## G1/S-specific cyclin CLN1 (CLN1) in Saccharomyces cerevisiae

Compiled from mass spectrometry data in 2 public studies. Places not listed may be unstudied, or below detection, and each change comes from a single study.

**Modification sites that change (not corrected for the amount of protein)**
- S4 phosphorylation (P20437): nitrogen starvation vs exponential growth, wild type, in Saccharomyces cerevisiae wild-type cells grown in synthetic dextrose complete medium: 6.3× lower (n=6)
- S506 phosphorylation (P20437): heat shock vs exponential growth, both untreated, in Saccharomyces cerevisiae cells grown in SD medium: quantified only in exponential untreated (n=3)
- S506 phosphorylation (P20437): nitrogen starvation vs exponential growth, wild type, in Saccharomyces cerevisiae wild-type cells grown in synthetic dextrose complete medium: 6× lower (n=6)
- S533 phosphorylation (P20437): nitrogen starvation vs exponential growth, wild type, in Saccharomyces cerevisiae wild-type cells grown in synthetic dextrose complete medium: 2.7× lower (n=6)
- S535 phosphorylation (P20437): nitrogen starvation vs exponential growth, wild type, in Saccharomyces cerevisiae wild-type cells grown in synthetic dextrose complete medium: 5.8× lower (n=6)